# Large ribosomal subunit protein mL46 (Mrpl46) in Mesocricetus auratus

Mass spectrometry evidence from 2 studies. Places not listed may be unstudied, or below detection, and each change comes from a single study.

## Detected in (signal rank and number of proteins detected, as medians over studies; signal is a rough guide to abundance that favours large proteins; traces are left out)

BHK-21 cells [no. 2300 of 7000 (1 study)]
inferior colliculus [no. 2600 of 5000 (1 study)]

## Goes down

hamster BHK-21 fibroblast cells; 4 °C cold exposure vs 37 °C: 1.4-fold (n=4)